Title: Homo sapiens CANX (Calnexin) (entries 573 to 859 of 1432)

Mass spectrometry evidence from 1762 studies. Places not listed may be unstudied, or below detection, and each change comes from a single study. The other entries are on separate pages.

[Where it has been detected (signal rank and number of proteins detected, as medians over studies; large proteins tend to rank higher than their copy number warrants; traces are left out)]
MOLT-16 cells: #190 of 3400 (1 study)
iPSC-derived cardiomyocyte differentiation culture: #220 of 4400 (1 study)
colon mucosa: #210 of 3700 (4 studies, 130 to 290)
HSB-2 cells: #200 of 3300 (1 study)
A431/CCKBR cells: #200 of 3500 (1 study)
AGS cells: #250 of 5300 (3 studies, 180 to 250)
trophoblast stem cells: #250 of 5200 (2 studies, 180 to 310)
tumor-associated macrophages: #230 of 4700 (2 studies, 100 to 360)
air-liquid interface bronchial epithelial cultures (Homo sapiens with Rhinovirus C): #150 of 1900 (1 study)
IGROV1 cells: #240 of 5200 (1 study)
WM-266-4 cells: #170 of 2500 (1 study)
oral squamous cell carcinoma: #230 of 4600 (1 study)
Caki-2 cells: #160 of 2100 (2 studies, 140 to 180)
OE33 cells: #230 of 4600 (2 studies, 60 to 400)
SW480 and SW620 cells: #210 of 3700 (1 study)
muscle-tendon tissue: #190 of 3000 (1 study)
intermediate monocytes: #220 of 4100 (1 study)
CFPAC-1 cells: #160 of 2200 (2 studies, 96 to 230)
143B cells: #240 of 4500 (1 study)
prostate tumor xenograft: #140 of 1500 (1 study)
infrarenal aorta: #170 of 2300 (1 study)
nasal mucosa: #170 of 2400 (2 studies, 140 to 210)
MCF7-TR cells: #130 of 1300 (1 study)
PL45 cells: #180 of 2500 (1 study)
sonicate fluid: #190 of 2700 (1 study)
SCC13 cells: #240 of 4400 (1 study)
hepatocytes: #210 of 3500 (7 studies, 99 to 370)
P12-ICHIKAWA cells: #210 of 3300 (1 study)
embryoid bodies: #310 of 7200 (1 study)
SK-N-BE(2)-C cells: #250 of 4700 (1 study)
pancreatic duct-like organoids: #260 of 5200 (2 studies, 160 to 360)
bone marrow stromal stem cells: #220 of 3700 (1 study)
cancer-associated fibroblasts: #300 of 6700 (2 studies, 160 to 440)
A431 cells: #280 of 6200 (4 studies, 140 to 490)
metastatic tumor: #170 of 2100 (1 study)
embryonic stem cells: #310 of 7100 (6 studies, 130 to 400)
skull bone marrow: #240 of 4300 (1 study)
SK-OV-3 cells: #230 of 3900 (5 studies, 120 to 400)
organotypic epidermis: #300 of 6700 (1 study)
kidney cortex: #250 of 4600 (2 studies, 240 to 260)
nasal epithelium ALI culture (Homo sapiens with Severe acute respiratory syndrome coronavirus 2): #240 of 4300 (1 study)
T cells: #230 of 3700 (7 studies, 47 to 530)
pelvis bone marrow: #280 of 5500 (1 study)
astrocytes: #240 of 4000 (3 studies, 54 to 350)
LX-2 cells: #320 of 7300 (2 studies, 240 to 400)
H4 neuroglioma cells: #220 of 3500 (1 study)
thrombus: #160 of 1800 (2 studies)
VM-Cub-1 cells: #180 of 2400 (1 study)
activated CD4+ T cells: #220 of 3400 (1 study)
adipocytes: #230 of 3700 (2 studies, 220 to 240)
hepatocyte-like cells: #220 of 3300 (1 study)
NCI-H838 cells: #210 of 3100 (1 study)
neural stem cell spheroids: #200 of 2600 (1 study)
ileum: #230 of 3500 (1 study)
ventricular zone: #200 of 2600 (1 study)
LS174T cells: #270 of 4700 (2 studies, 220 to 310)
melanoma: #330 of 7300 (3 studies, 110 to 640)
limbal epithelial stem cells: #250 of 4100 (1 study)
right atrial appendage: #240 of 3900 (1 study)
neuroblastoma cells: #160 of 1600 (3 studies, 49 to 180)
HEL cells: #290 of 5500 (1 study)
kidney tubulointerstitium: #320 of 6800 (1 study)
mature scar: #150 of 1400 (1 study)
ovary: #240 of 3600 (2 studies, 230 to 250)
thyroid: #180 of 1900 (3 studies, 120 to 1100)
SCC-25 cells: #230 of 3300 (1 study)
microglia: #340 of 7200 (1 study)
Patu-T cells: #210 of 2800 (1 study)
carotid artery: #190 of 2200 (1 study)
OE19 cells: #230 of 3200 (1 study)
SUP-T1 cells: #210 of 2700 (2 studies, 170 to 250)
RPE1 cells: #220 of 3000 (6 studies, 92 to 460)
BJ-5ta cells: #330 of 6400 (1 study)
RT-112 cells: #210 of 2600 (1 study)
brainstem organoids: #220 of 3000 (1 study)
leukocytes: #120 of 880 (1 study)
placenta: #160 of 1600 (3 studies, 100 to 290)
left ventricle: #290 of 5000 (5 studies, 230 to 360)
hepatic progenitor cells: #240 of 3400 (1 study)
olfactory mucosa: #240 of 3300 (1 study)
colon organoids: #240 of 3300 (3 studies, 130 to 310)
lung: #230 of 3100 (11 studies, middle half 150 to 320)
cultured breast cell line: #350 of 6900 (1 study)
HUVEC-CS cells: #320 of 5900 (1 study)
regulatory T cells: #240 of 3100 (1 study)
ES-2 cells: #290 of 4800 (1 study)
lung alveoli: #170 of 1700 (1 study)
transplanted colon organoids: #290 of 4700 (1 study)
colon: #280 of 4300 (9 studies, middle half 180 to 320)
LNCaP-abl cells: #180 of 1900 (1 study)
nasal epithelium ALI culture: #280 of 4300 (1 study)
iPSC-derived dopaminergic neurons: #400 of 8800 (1 study)
colon submucosa/wall: #240 of 3000 (1 study)
QH cells: #260 of 3500 (1 study)
cerebral cortex: #300 of 4600 (6 studies, 120 to 670)
luminal progenitor cells: #330 of 5800 (1 study)
Huh7 cells (Homo sapiens with Zika virus): #190 of 1800 (1 study)
HFE cells: #180 of 1700 (1 study)
HepaRG cells: #210 of 2200 (3 studies, 170 to 290)
articular chondrocytes: #280 of 4000 (2 studies, 240 to 320)
blood: #260 of 3400 (1 study)
colon cancer cells: #340 of 6100 (1 study)
D283 Med cells: #430 of 9600 (1 study)
MDA-MB-436 cells: #180 of 1600 (1 study)
NUGC cells: #210 of 2200 (1 study)
HFF cells infected with parasites (Toxoplasma gondii with Homo sapiens): #280 of 4000 (1 study)
CD8+ T cells: #210 of 2100 (5 studies, 44 to 550)
right atrium: #330 of 5200 (2 studies, 320 to 340)
skeletal muscle organoids: #140 of 920 (1 study)
intrahepatic cholangiocarcinoma cell lines: #230 of 2700 (1 study)
OSU-CLL cells: #130 of 840 (1 study)
visceral adipose tissue: #220 of 2300 (3 studies, 150 to 280)
adrenal medulla: #220 of 2400 (1 study)
OPM-2 cells: #410 of 8100 (1 study)
SUIT-2 cells: #220 of 2300 (2 studies, 150 to 290)
NT2-D1 cells: #320 of 4800 (1 study)
lymphoma cell lines: #440 of 9100 (1 study)
ALL-SIL cells: #260 of 3300 (1 study)
epidermal keratinocytes: #250 of 2900 (3 studies, 75 to 900)
HCCLM3 cells: #350 of 5800 (1 study)
KCNR cells: #430 of 8700 (1 study)
SK-N-SH cells (Homo sapiens with West Nile virus): #260 of 3200 (1 study)
substantia nigra: #260 of 3200 (4 studies, 190 to 1100)
PC-3 and PC-3M cells: #240 of 2600 (1 study)
memory T cells: #350 of 5500 (1 study)
breast: #220 of 2300 (6 studies, 180 to 600)
NCM460 cells: #170 of 1300 (1 study)
CD34+ hematopoietic stem/progenitor cells: #390 of 7000 (1 study)
thyroid gland: #300 of 4000 (3 studies, 110 to 730)
umbilical cord blood: #220 of 2200 (1 study)
mitral valve: #200 of 1900 (2 studies, 160 to 250)
SK-N-SH cells (Homo sapiens with Japanese encephalitis virus): #270 of 3200 (1 study)
interventricular septum: #350 of 5400 (1 study)
Mast97 cells: #440 of 8700 (1 study)
left atrium: #350 of 5300 (1 study)
subcutaneous adipose tissue: #270 of 3100 (4 studies, 200 to 390)
esophagus: #250 of 2800 (6 studies, 98 to 540)
brainstem: #300 of 4000 (1 study)
SW48 cells: #280 of 3400 (1 study)
HCC38 cells: #150 of 960 (1 study)
temporal cortex: #330 of 4800 (2 studies, 300 to 370)
NCI-H1650 cells: #280 of 3300 (1 study)
HPAC cells: #240 of 2400 (3 studies, 120 to 350)
fibroblastic foci: #220 of 2000 (2 studies, 210 to 220)
CD4+ T cells: #260 of 2700 (5 studies, 66 to 320)
PEER cells: #290 of 3400 (1 study)
SK-N-SH cells: #280 of 3300 (1 study)
Jurkat cells: #350 of 5000 (20 studies, middle half 220 to 680)
induced regulatory T cells: #290 of 3500 (1 study)
ACHN cells: #290 of 3400 (1 study)
frontal lobe: #280 of 3000 (1 study)
skeletal muscle myotubes: #300 of 3400 (2 studies, 140 to 460)
skull: #330 of 4200 (2 studies, 120 to 550)
brain: #350 of 4700 (5 studies, 110 to 510)
epithelial cells: #280 of 2900 (1 study)
CD3+ T cells: #290 of 3100 (1 study)
cerebral thrombus: #120 of 530 (1 study)
cervical squamous cell carcinoma cells: #420 of 6300 (1 study)
cancer cell lines: #440 of 6900 (2 studies, 180 to 700)
SUIT-2.028 cells: #220 of 1700 (1 study)
choroid plexus organoids: #430 of 6300 (1 study)
ileal surface epithelium: #180 of 1100 (1 study)
NBL-S cells: #340 of 3900 (1 study)
BJ fibroblasts: #270 of 2500 (1 study)
left atrial appendage: #250 of 2200 (1 study)
H292 cells: #220 of 1700 (1 study)
neuroepithelial stem cells: #310 of 3200 (1 study)
CCRF-CEM cells: #330 of 3600 (1 study)
Capan-2 cells: #270 of 2400 (3 studies, 66 to 320)
medulla oblongata: #300 of 2900 (1 study)
prostate: #280 of 2500 (4 studies, 91 to 800)
conventional CD4+ T cells: #300 of 3000 (1 study)
colon goblet cells: #460 of 6800 (1 study)
HaCaT cells: #270 of 2300 (10 studies, middle half 130 to 340)
MAST109 cells: #530 of 8700 (1 study)
gingival fibroblasts (Homo sapiens with Human alphaherpesvirus 1): #410 of 5200 (1 study)
SK-N-BE(2) cells: #460 of 6600 (2 studies, 110 to 810)
umbilical artery: #130 of 500 (1 study)
dental pulp stem cells: #390 of 4400 (1 study)
RPTEC/TERT1 cells: #340 of 3300 (2 studies, 200 to 480)
MDA-MB-231-LM2 cells: #440 of 5600 (1 study)
mural thrombus: #250 of 1700 (1 study)
epithelium overlying fibroblastic foci: #300 of 2500 (1 study)
glomerulus: #240 of 1600 (6 studies, 210 to 430)
right ventricle myocardium: #300 of 2600 (1 study)
HCA2 fibroblasts: #260 of 2000 (1 study)
glomeruli: #370 of 3800 (2 studies, 250 to 490)
femoral artery: #360 of 3600 (1 study)
TIG-3 cells: #490 of 6700 (1 study)
OV81.2 cells: #510 of 7200 (1 study)
inner limiting membrane: #160 of 670 (1 study)
heart left ventricle: #340 of 3100 (5 studies, 130 to 470)
epidermis: #280 of 2100 (4 studies, 170 to 900)
kidney: #320 of 2700 (10 studies, middle half 270 to 370)
circulating osteoprogenitor cells: #330 of 2900 (1 study)
testicular peritubular cells: #310 of 2600 (2 studies)
occipital cortex: #380 of 3800 (1 study)
low-grade serous ovarian cancer cells: #360 of 3400 (1 study)
temporal lobe: #380 of 3800 (1 study)
HCC827 cells: #420 of 4500 (2 studies, 190 to 650)
bone marrow mesenchymal progenitor cells: #370 of 3500 (1 study)
teratoma: #370 of 3400 (1 study)
cartilage chondrocytes: #350 of 3100 (1 study)
chronic lymphocytic leukemia cells: #390 of 3800 (3 studies, 230 to 510)
Hs 766T cells: #310 of 2400 (2 studies, 200 to 420)
MD55A3 cells: #560 of 7700 (1 study)
HPDE cells: #320 of 2500 (1 study)
dorsolateral prefrontal cortex: #340 of 2800 (1 study)
Flp-In 293 cells: #570 of 7700 (1 study)
cortex-derived Silk-Ovarioids: #160 of 580 (1 study)
gastric tumor tissue: #250 of 1500 (1 study)
olfactory bulb: #360 of 3000 (2 studies, 320 to 410)
parietal cortex: #400 of 3700 (1 study)
naive T cells: #490 of 5400 (1 study)
stratum corneum: #400 of 3500 (1 study)
A2780 cells: #520 of 6100 (4 studies, 160 to 1100)
HPB-ALL cells: #380 of 3200 (1 study)
cortical plate: #340 of 2600 (1 study)
meninges: #350 of 2800 (2 studies, 190 to 520)
tonsil: #400 of 3600 (2 studies, 230 to 580)
lung adenocarcinoma cells: #510 of 5600 (3 studies, 200 to 820)
sperm: #390 of 3300 (8 studies, middle half 170 to 660)
frontal cortex: #400 of 3500 (6 studies, 260 to 1900)
vertebral bone marrow: #190 of 760 (1 study)
perirhinal cortex: #480 of 4900 (1 study)
small airway: #360 of 2600 (1 study)
alveolar type 2 epithelial cells: #360 of 2600 (1 study)
cartilage: #180 of 620 (1 study)
maternal-fetal contact region: #250 of 1200 (1 study)
LOUCY cells: #430 of 3600 (1 study)
liver microtissues: #260 of 1300 (1 study)
MSTO-211H spheroids: #140 of 360 (1 study)
intestinal organoids: #250 of 1200 (2 studies, 130 to 370)
hippocampus: #470 of 4100 (4 studies, 250 to 570)
soleus muscle: #500 of 4700 (2 studies, 450 to 550)
naive B cells: #420 of 3300 (2 studies, 180 to 660)
medulla-derived Silk-Ovarioids: #180 of 580 (1 study)
HK-2 cells: #500 of 4600 (2 studies, 100 to 900)
bone marrow leukemic blasts: #350 of 2200 (1 study)
uterine fluid: #370 of 2400 (1 study)
saliva (microbial community with Homo sapiens): #260 of 1200 (2 studies, 210 to 320)
NLF cells: #450 of 3600 (1 study)
Hs68 cells: #260 of 1200 (1 study)
esophageal epithelium: #380 of 2500 (1 study)
ChiPS4 cells: #470 of 3900 (1 study)
abdominal aorta: #190 of 600 (1 study)
entorhinal cortex: #530 of 4800 (1 study)
CA1 region of hippocampus: #560 of 5300 (1 study)
red blood cells: #180 of 550 (3 studies, 120 to 520)
aortic valve: #480 of 3800 (1 study)
skin: #390 of 2400 (14 studies, middle half 300 to 460)
distal colon: #310 of 1600 (1 study)
trigeminal ganglion: #380 of 2300 (1 study)
gingival crevicular fluid (Homo sapiens with microbial community): #400 of 2500 (1 study)
dental pulp: #240 of 870 (1 study)
dermis: #410 of 2500 (2 studies, 160 to 650)
gingiva: #310 of 1400 (1 study)
OCI cells: #440 of 2900 (1 study)
peripheral nerve: #180 of 450 (1 study)
buccal epithelial cells: #180 of 440 (1 study)
duodenum: #300 of 1300 (2 studies, 260 to 340)
proximal colon: #330 of 1600 (1 study)
colorectal adenoma: #600 of 5200 (2 studies, 250 to 960)
spleen: #480 of 3200 (1 study)
skin organoid epidermis: #710 of 7100 (1 study)
B cells: #460 of 2900 (3 studies, 320 to 700)
lens capsule: #220 of 680 (2 studies, 120 to 340)
ocular surface: #350 of 1600 (1 study)
myocardium: #460 of 2800 (1 study)
lymph: #140 of 250 (1 study)
HMEC-1 cells: #510 of 3300 (1 study)
heart: #430 of 2400 (6 studies, 300 to 830)
skeletal muscle fibers: #410 of 2200 (7 studies, 30 to 760)
cerebellar cortex: #300 of 1100 (2 studies, 260 to 340)
white matter: #400 of 2000 (6 studies, 140 to 900)
chorionic villus: #230 of 680 (1 study)
carotid atherosclerotic plaque: #490 of 3000 (2 studies, 120 to 860)
BT-474 cells: #680 of 5800 (4 studies, 110 to 1300)
cervix: #190 of 460 (1 study)
endometrial organoids: #290 of 1100 (1 study)
melanoma tumor: #480 of 2700 (1 study)
ascending colon: #440 of 2300 (1 study)
infected red blood cells (Plasmodium falciparum with Homo sapiens): #400 of 1900 (1 study)
left ventricle myocardium: #490 of 2700 (3 studies, 270 to 500)
gastric tumor stroma: #380 of 1500 (1 study)
hematopoietic stem cells: #570 of 3500 (1 study)
lymph node perfusate: #380 of 1500 (1 study)